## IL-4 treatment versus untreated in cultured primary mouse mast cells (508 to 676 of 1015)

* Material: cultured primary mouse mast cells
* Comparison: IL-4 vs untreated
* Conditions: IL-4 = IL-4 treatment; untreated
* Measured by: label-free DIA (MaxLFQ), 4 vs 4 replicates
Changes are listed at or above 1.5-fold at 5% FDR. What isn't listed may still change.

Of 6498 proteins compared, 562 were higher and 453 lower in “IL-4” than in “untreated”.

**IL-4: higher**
symbol,description,factor,consistent_replicates
Bet1l,BET1-like protein,1.8-fold,4/4
Galc,Galactocerebrosidase,1.8-fold,4/4
Dgat1,Diacylglycerol O-acyltransferase 1,1.8-fold,4/4
Snx3,Sorting nexin-3,1.8-fold,4/4
Tgfbr1,TGF-beta receptor type-1,1.8-fold,4/4
Wwp2,NEDD4-like E3 ubiquitin-protein ligase WWP2,1.8-fold,4/4
Ttc1,Tetratricopeptide repeat protein 1,1.8-fold,4/4
Tpt1,Translationally-controlled tumor protein,1.8-fold,4/4
Q3U7U4,Transmembrane protein C1orf162 homolog,1.8-fold,4/4
Micos13,MICOS complex subunit MIC13,1.8-fold,4/4
Scamp3,Secretory carrier-associated membrane protein 3,1.8-fold,4/4
2410004B18Rik,RIKEN cDNA 2410004B18 gene,1.8-fold,4/4
Srp19,Signal recognition particle 19 kDa protein,1.8-fold,4/4
S100a13,Protein S100-A13,1.8-fold,4/4
Hspa4l,Heat shock 70 kDa protein 4L,1.8-fold,4/4
Ssr1,Translocon-associated protein subunit alpha,1.8-fold,4/4
Polr2f,"DNA-directed RNA polymerases I, II, and III subunit RPABC2",1.8-fold,4/4
Naaa,N-acylethanolamine-hydrolyzing acid amidase,1.8-fold,4/4
Q8C708,Transmembrane protein C16orf54 homolog,1.8-fold,4/4
L1cam,Neural cell adhesion molecule L1,1.8-fold,4/4
Rps25,Small ribosomal subunit protein eS25,1.8-fold,4/4
Ptpn4,Tyrosine-protein phosphatase non-receptor type 4,1.8-fold,4/4
Fgl2,Fibroleukin,1.8-fold,4/4
Fcgr3,Low affinity immunoglobulin gamma Fc region receptor III,1.8-fold,4/4
Mavs,Mitochondrial antiviral-signaling protein,1.8-fold,4/4
H2-K1,"H-2 class I histocompatibility antigen, K-B alpha chain",1.8-fold,4/4
Slc20a2,Sodium-dependent phosphate transporter 2,1.8-fold,4/4
Pbxip1,Pre-B-cell leukemia transcription factor-interacting protein 1,1.8-fold,4/4
Sh3gl1,Endophilin-A2,1.8-fold,4/4
Atp6v1g1,V-type proton ATPase subunit G 1,1.8-fold,4/4
Arfgap2,ADP-ribosylation factor GTPase-activating protein 2,1.8-fold,4/4
Lat,Linker for activation of T-cells family member 1,1.8-fold,4/4
Stat5b,Signal transducer and activator of transcription 5B,1.8-fold,4/4
Cd2bp2,CD2 antigen cytoplasmic tail-binding protein 2,1.8-fold,4/4
Cldnd1,Claudin domain-containing protein 1,1.8-fold,4/4
Tmem248,Transmembrane protein 248,1.8-fold,4/4
Gyg1,Glycogenin-1,1.8-fold,4/4
Calu,Calumenin,1.8-fold,4/4
Emd,Emerin,1.8-fold,4/4
Ptgs1,Prostaglandin G/H synthase 1,1.8-fold,4/4
Relb,Transcription factor RelB,1.8-fold,3/3
Pik3r1,Phosphatidylinositol 3-kinase regulatory subunit alpha,1.8-fold,4/4
Mast2,Microtubule-associated serine/threonine-protein kinase 2,1.8-fold,4/4
Samsn1,SAM domain-containing protein SAMSN-1,1.8-fold,4/4
Sh3bgrl,Adapter Sh3bgrl,1.8-fold,4/4
Fanci,Fanconi anemia group I protein homolog,1.8-fold,4/4
Plcb1,"1-phosphatidylinositol 4,5-bisphosphate phosphodiesterase beta-1",1.8-fold,4/4
Pde3b,"cGMP-inhibited 3',5'-cyclic phosphodiesterase 3B",1.7-fold,4/4
Plxna2,Plexin-A2,1.7-fold,3/3
Uhrf1bp1,UHRF1 (ICBP90)-binding protein 1,1.7-fold,4/4
Hspa5,Endoplasmic reticulum chaperone BiP,1.7-fold,4/4
Cpa3,Mast cell carboxypeptidase A,1.7-fold,4/4
Calr,Calreticulin,1.7-fold,4/4
Prkcsh,Glucosidase 2 subunit beta,1.7-fold,4/4
Snx12,Sorting nexin-12,1.7-fold,4/4
Efcab14,EF-hand calcium-binding domain-containing protein 14,1.7-fold,4/4
Pecam1,Platelet endothelial cell adhesion molecule,1.7-fold,4/4
Il17ra,Interleukin-17 receptor A,1.7-fold,4/4
Abracl,Costars family protein ABRACL,1.7-fold,4/4
Ubqln1,Ubiquilin-1,1.7-fold,4/4
Crtc3,CREB-regulated transcription coactivator 3,1.7-fold,4/4
Q9CRC3,UPF0235 protein C15orf40 homolog,1.7-fold,4/4
Fuca2,Plasma alpha-L-fucosidase,1.7-fold,3/3
Q8C3W1,Uncharacterized protein C1orf198 homolog,1.7-fold,4/4
Frmd4a,FERM domain-containing protein 4A,1.7-fold,4/4
Srsf10,Serine/arginine-rich splicing factor 10,1.7-fold,4/4
Arhgef28,Rho guanine nucleotide exchange factor 28,1.7-fold,4/4
Bzw2,eIF5-mimic protein 1,1.7-fold,4/4
Ankrd49,Ankyrin repeat domain-containing protein 49,1.7-fold,4/4
Prkcq,Protein kinase C theta type,1.7-fold,4/4
Ubqln2,Ubiquilin-2,1.7-fold,4/4
Icam1,Intercellular adhesion molecule 1,1.7-fold,4/4
Mroh1,Maestro heat-like repeat-containing protein family member 1,1.7-fold,4/4
Ireb2,Iron-responsive element-binding protein 2,1.7-fold,4/4
Necap2,Adaptin ear-binding coat-associated protein 2,1.7-fold,4/4
Ppia,Peptidyl-prolyl cis-trans isomerase A,1.7-fold,4/4
Pfdn4,Prefoldin subunit 4,1.7-fold,4/4
Fkbp3,Peptidyl-prolyl cis-trans isomerase FKBP3,1.7-fold,4/4
Rilpl2,RILP-like protein 2,1.7-fold,4/4
Ecm1,Extracellular matrix protein 1,1.7-fold,4/4
Gabarapl2,Gamma-aminobutyric acid receptor-associated protein-like 2,1.7-fold,4/4
Sdhaf4,"Succinate dehydrogenase assembly factor 4, mitochondrial",1.7-fold,4/4
Adgrg6,Adhesion G-protein coupled receptor G6,1.7-fold,4/4
Fkbp11,Peptidyl-prolyl cis-trans isomerase FKBP11,1.7-fold,4/4
Ktn1,Kinectin,1.7-fold,4/4

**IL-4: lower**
symbol,protein,factor,consistent_replicates
Heatr5b,HEAT repeat-containing protein 5B,1.7-fold,4/4
Ppm1e,Protein phosphatase 1E,1.7-fold,4/4
Mtrex,Exosome RNA helicase MTR4,1.7-fold,4/4
Elp2,Elongator complex protein 2,1.7-fold,3/3
Dus1l,tRNA-dihydrouridine(16/17) synthase [NAD(P)(+)]-like,1.7-fold,4/4
IntS13,Integrator complex subunit 13,1.7-fold,4/4
Adprh,ADP-ribosylhydrolase ARH1,1.7-fold,4/4
Nup155,Nuclear pore complex protein Nup155,1.7-fold,4/4
Med24,Mediator of RNA polymerase II transcription subunit 24,1.7-fold,4/4
Nfrkb,Nuclear factor related to kappa-B-binding protein,1.7-fold,4/4
Mad2l1,Mitotic spindle assembly checkpoint protein MAD2A,1.7-fold,4/4
Pbk,Lymphokine-activated killer T-cell-originated protein kinase,1.7-fold,4/4
Snrnp200,U5 small nuclear ribonucleoprotein 200 kDa helicase,1.7-fold,4/4
Phb2,Prohibitin-2,1.7-fold,4/4
Adat3,Probable inactive tRNA-specific adenosine deaminase-like protein 3,1.7-fold,3/3
Gnaq,Guanine nucleotide-binding protein G(q) subunit alpha,1.7-fold,4/4
Cntn4,Contactin-4,1.7-fold,4/4
Usp32,Ubiquitin carboxyl-terminal hydrolase 32,1.7-fold,3/3
Syne2,Nesprin-2,1.7-fold,4/4
Tnpo1,Transportin-1,1.7-fold,4/4
Bckdha,"2-oxoisovalerate dehydrogenase subunit alpha, mitochondrial",1.7-fold,4/4
Mlh1,DNA mismatch repair protein Mlh1,1.7-fold,4/4
Pigt,GPI-anchor transamidase component PIGT,1.7-fold,4/4
Stag1,Cohesin subunit SA-1,1.7-fold,4/4
Vhl,von Hippel-Lindau disease tumor suppressor,1.7-fold,4/4
Rab28,Ras-related protein Rab-28,1.7-fold,3/3
Cdyl,Chromodomain Y-like protein,1.7-fold,4/4
Micu2,"Calcium uptake protein 2, mitochondrial",1.7-fold,4/4
Dis3,Exosome complex exonuclease RRP44,1.7-fold,4/4
Gtf3c1,General transcription factor 3C polypeptide 1,1.7-fold,4/4
Txnl4a,Thioredoxin-like protein 4A,1.7-fold,4/4
Cop1,E3 ubiquitin-protein ligase COP1,1.7-fold,4/4
Tyw5,tRNA wybutosine-synthesizing protein 5,1.7-fold,4/4
Pgam5,"Serine/threonine-protein phosphatase PGAM5, mitochondrial",1.7-fold,4/4
Stk17b,Serine/threonine-protein kinase 17B,1.7-fold,4/4
Dis3l,DIS3-like exonuclease 1,1.7-fold,3/3
Capn2,Calpain-2 catalytic subunit,1.7-fold,4/4
Ogt,UDP-N-acetylglucosamine--peptide N-acetylglucosaminyltransferase 110 kDa subunit,1.7-fold,4/4
Magoh/Magohb,Protein mago nashi homolog,1.7-fold,4/4
Map3k3,Mitogen-activated protein kinase kinase kinase 3,1.7-fold,4/4
Kansl3,KAT8 regulatory NSL complex subunit 3,1.7-fold,4/4
Pask,PAS domain-containing serine/threonine-protein kinase,1.7-fold,4/4
Cenpv,Centromere protein V,1.7-fold,4/4
Trim33,E3 ubiquitin-protein ligase TRIM33,1.6-fold,4/4
Anxa2,Annexin A2,1.6-fold,4/4
Stk26,Serine/threonine-protein kinase 26,1.6-fold,4/4
Xpo7,Exportin-7,1.6-fold,4/4
Rcl1,RNA 3'-terminal phosphate cyclase-like protein,1.6-fold,3/3
Pak1ip1,p21-activated protein kinase-interacting protein 1,1.6-fold,4/4
Smc3,Structural maintenance of chromosomes protein 3,1.6-fold,4/4
Padi2,Protein-arginine deiminase type-2,1.6-fold,4/4
Ints4,Integrator complex subunit 4,1.6-fold,4/4
Tle5,TLE family member 5,1.6-fold,4/4
Mrps27,Small ribosomal subunit protein mS27,1.6-fold,4/4
Atxn10,Ataxin-10,1.6-fold,4/4
Cwc22,Pre-mRNA-splicing factor CWC22 homolog,1.6-fold,4/4
Impa2,Inositol monophosphatase 2,1.6-fold,4/4
Carm1,Histone-arginine methyltransferase CARM1,1.6-fold,4/4
Senp3,Sentrin-specific protease 3,1.6-fold,4/4
Rit1,GTP-binding protein Rit1,1.6-fold,4/4
Mrpl4,Large ribosomal subunit protein uL4m,1.6-fold,4/4
Ubr2,E3 ubiquitin-protein ligase UBR2,1.6-fold,4/4
Cenpx,Centromere protein X,1.6-fold,4/4
Mdn1,Midasin,1.6-fold,4/4
Fbrs,Probable fibrosin-1,1.6-fold,4/4
Cyfip1,Cytoplasmic FMR1-interacting protein 1,1.6-fold,4/4
Tbck,TBC domain-containing protein kinase-like protein,1.6-fold,3/3
Eif3m,Eukaryotic translation initiation factor 3 subunit M,1.6-fold,4/4
Chd4,Chromodomain-helicase-DNA-binding protein 4,1.6-fold,4/4
Ferry3,FERRY endosomal RAB5 effector complex subunit 3,1.6-fold,4/4
Plec,Plectin,1.6-fold,4/4
Fam111a,Serine protease FAM111A,1.6-fold,4/4
Slc25a24,Mitochondrial adenyl nucleotide antiporter SLC25A24,1.6-fold,4/4
Nop9,Nucleolar protein 9,1.6-fold,4/4
Wrnip1,ATPase WRNIP1,1.6-fold,4/4
Psd4,PH and SEC7 domain-containing protein 4,1.6-fold,4/4
Smarcd1,SWI/SNF-related matrix-associated actin-dependent regulator of chromatin subfamily D member 1,1.6-fold,3/3
Pwwp3a,PWWP domain-containing DNA repair factor 3A,1.6-fold,3/3
Map3k5,Mitogen-activated protein kinase kinase kinase 5,1.6-fold,4/4
Tspyl1,Testis-specific Y-encoded-like protein 1,1.6-fold,4/4
Arid3a,AT-rich interactive domain-containing protein 3A,1.6-fold,4/4
Plscr1,Phospholipid scramblase 1,1.6-fold,4/4
Mogs,Mannosyl-oligosaccharide glucosidase,1.6-fold,4/4
Bcat2,"Branched-chain-amino-acid aminotransferase, mitochondrial",1.6-fold,4/4